**Rattus norvegicus Polr2l DNA-directed RNA polymerases I, II, and III subunit RPABC5**

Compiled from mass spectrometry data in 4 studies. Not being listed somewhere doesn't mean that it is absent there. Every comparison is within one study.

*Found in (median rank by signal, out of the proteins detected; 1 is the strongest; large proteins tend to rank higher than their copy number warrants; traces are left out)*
astrocytes | no. 2400 of 3700 (1 study)
cardiomyocytes | no. 2700 of 4000 (1 study)
INS-1 cells | no. 3000 of 4600 (1 study)
frontal cortex | no. 4000 of 6700 (1 study)